## Proteins co-purifying with Ser2-phosphorylated RNA polymerase II from mouse embryonic fibroblasts

Mouse embryonic fibroblast lysates were immunoprecipitated with an antibody against RNA polymerase II phosphorylated at serine 2 of its C-terminal repeat domain, and compared with a control IgG pull-down. Serine 2 phosphorylation, placed by CDK9 and CDK12, marks polymerase that is actively elongating through genes. Benzonase was added during lysis to digest nucleic acids, so co-purifying proteins are less likely to be bridged by DNA or RNA. The study asks how elongating polymerase recruits DNA-repair machinery, such as the MRN complex and the ATM kinase, where it collides with replication forks.

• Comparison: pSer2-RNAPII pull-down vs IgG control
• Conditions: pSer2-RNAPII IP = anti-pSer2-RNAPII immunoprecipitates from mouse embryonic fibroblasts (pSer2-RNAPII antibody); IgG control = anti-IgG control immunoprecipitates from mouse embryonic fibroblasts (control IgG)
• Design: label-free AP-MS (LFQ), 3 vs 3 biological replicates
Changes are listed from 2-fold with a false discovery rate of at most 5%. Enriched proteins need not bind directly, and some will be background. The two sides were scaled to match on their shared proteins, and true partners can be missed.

Of 373 proteins tested, 65 were enriched.

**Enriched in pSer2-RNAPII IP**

| gene | accession | description | factor |
| --- | --- | --- | --- |
| Polr2a | P08775 | DNA-directed RNA polymerase II subunit RPB1 | 190× |
| Polr2b | Q8CFI7 | DNA-directed RNA polymerase II subunit RPB2 | 120× |
| Polr2h | Q923G2 | DNA-directed RNA polymerases I, II, and III subunit RPABC3 | 66× |
| Polr2e | Q80UW8 | DNA-directed RNA polymerases I, II, and III subunit RPABC1 | 55× |
| Erh | P84089 | Enhancer of rudimentary homolog | 5.8× |
| Eif4a3 | Q91VC3 | Eukaryotic initiation factor 4A-III | 4.5× |
| Srsf7 | Q8BL97 | Serine/arginine-rich splicing factor 7 | 4.5× |
| Snrnp200 | Q6P4T2 | U5 small nuclear ribonucleoprotein 200 kDa helicase | 3.8× |
| U2af2 | P26369 | Splicing factor U2AF 65 kDa subunit | 3.6× |
| U2af1/U2af1l4 | Q9D883 | Splicing factor U2AF 35 kDa subunit | 3.5× |
| Luc7l2 | Q7TNC4 | Putative RNA-binding protein Luc7-like 2 | 3.4× |
| Srsf1 | Q6PDM2 | Serine/arginine-rich splicing factor 1 | 3.2× |
| Tra2b | P62996 | Transformer-2 protein homolog beta | 3.1× |
| Srsf10 | Q9R0U0 | Serine/arginine-rich splicing factor 10 | 2.5× |
| H4c1 | P62806 | Histone H4 | 2.4× |
| H3c2 | P84228 | Histone H3.2 | 2.4× |
| H2ax | P27661 | Histone H2AX | 2.4× |
| H2bc4/H2bc18/H2bc9/… | Q6ZWY9 | Histone H2B type 1-C/E/G | 2.3× |
| Prpf8 | Q99PV0 | Pre-mRNA-processing-splicing factor 8 | 2.1× |
| Fyttd1 | Q91Z49 | UAP56-interacting factor | 2.1× |
| Eftud2 | O08810 | 116 kDa U5 small nuclear ribonucleoprotein component | 2.1× |
| Prpf19 | Q99KP6 | Pre-mRNA-processing factor 19 | 2× |

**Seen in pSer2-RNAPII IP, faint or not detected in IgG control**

| gene name | accession | description | replicates detected |
| --- | --- | --- | --- |
| Srrm2 | Q8BTI8 | Serine/arginine repetitive matrix protein 2 | 3/3 |
| Polr2c | P97760 | DNA-directed RNA polymerase II subunit RPB3 | 3/3 |
| Polr2g | P62488 | DNA-directed RNA polymerase II subunit RPB7 | 3/3 |
| Supt5h | O55201 | Transcription elongation factor SPT5 | 3/3 |
| Supt6h | Q62383 | Transcription elongation factor SPT6 | 3/3 |
| Scaf11 | E9PZM7 | SR-related CTD-associated factor 11 | 3/3 |
| Srsf6 | Q3TWW8 | Serine/arginine-rich splicing factor 6 | 3/3 |
| Polr2l | P62876 | DNA-directed RNA polymerases I, II, and III subunit RPABC5 | 3/3 |
| Rprd1b | Q9CSU0 | Regulation of nuclear pre-mRNA domain-containing protein 1B | 3/3 |
| Polr2d | Q9D7M8 | DNA-directed RNA polymerase II subunit RPB4 | 3/3 |
| Supt4h1b/Supt4h1a | Q9Z199 | Transcription elongation factor SPT4-B | 3/3 |
| Sap18 | O55128 | Histone deacetylase complex subunit SAP18 | 3/3 |
| Tra2a | Q6PFR5 | Transformer-2 protein homolog alpha | 3/3 |
| Snrpb2 | Q9CQI7 | U2 small nuclear ribonucleoprotein B'' | 3/3 |
| Rprd1a | Q8VDS4 | Regulation of nuclear pre-mRNA domain-containing protein 1A | 3/3 |
| Polr2i | P60898 | DNA-directed RNA polymerase II subunit RPB9 | 3/3 |
| Thrap3 | Q569Z6 | Thyroid hormone receptor-associated protein 3 | 3/3 |
| Scaf1 | Q5U4C3 | Splicing factor, arginine/serine-rich 19 | 3/3 |
| Polr2j | O08740 | DNA-directed RNA polymerase II subunit RPB11 | 3/3 |
| Ssrp1 | Q08943 | FACT complex subunit SSRP1 | 3/3 |
| Magoh/Magohb | P61327 | Protein mago nashi homolog | 3/3 |
| Bclaf1 | Q8K019 | Bcl-2-associated transcription factor 1 | 3/3 |
| Iws1 | Q8C1D8 | Protein IWS1 homolog | 3/3 |
| Phrf1 | A6H619 | PHD and RING finger domain-containing protein 1 | 3/3 |
| H2az2/H2az1 | Q3THW5 | Histone H2A.V | 3/3 |
| Rnps1 | Q99M28 | RNA-binding protein with serine-rich domain 1 | 3/3 |
| Puf60 | Q3UEB3 | Poly(U)-binding-splicing factor PUF60 | 3/3 |
| Acin1 | Q9JIX8 | Apoptotic chromatin condensation inducer in the nucleus | 3/3 |
| Dpysl2 | O08553 | Dihydropyrimidinase-related protein 2 | 3/3 |
| Pnn | O35691 | Pinin | 3/3 |
| Supt16h | Q920B9 | FACT complex subunit SPT16 | 3/3 |
| Mrps17 | Q9CQE3 | Small ribosomal subunit protein uS17m | 3/3 |
| Gja1 | P23242 | Gap junction alpha-1 protein | 3/3 |
| Sf3b4 | Q8QZY9 | Splicing factor 3B subunit 4 | 3/3 |
| Dpysl3 | Q62188 | Dihydropyrimidinase-related protein 3 | 3/3 |
| Samhd1 | Q60710 | Deoxynucleoside triphosphate triphosphohydrolase SAMHD1 | 3/3 |
| Rprd2 | Q6NXI6 | Regulation of nuclear pre-mRNA domain-containing protein 2 | 3/3 |
| Luc7l3 | Q5SUF2 | Luc7-like protein 3 | 3/3 |
| Rad50 | P70388 | DNA repair protein RAD50 | 3/3 |
| Pgam5 | Q8BX10 | Serine/threonine-protein phosphatase PGAM5, mitochondrial | 3/3 |
| Ncoa5 | Q91W39 | Nuclear receptor coactivator 5 | 3/3 |
| Ywhaz/Ywhab/Ywhah/… | P63101 | 14-3-3 protein zeta/delta | 3/3 |
| Rps10 | P63325 | Small ribosomal subunit protein eS10 | 3/3 |

The strongest enrichment is of core RNA polymerase II subunits, with RPB1 and RPB2 far above the rest. Alongside them come the elongation factors SPT4, SPT5 and SPT6 and the CTD-binding proteins SCAF11 and RPRD1B. Many co-transcriptional splicing factors are also enriched, including U2AF subunits, several SR proteins and U5 snRNP components such as PRPF8, SNRNP200 and EFTUD2. Core histones show a smaller enrichment.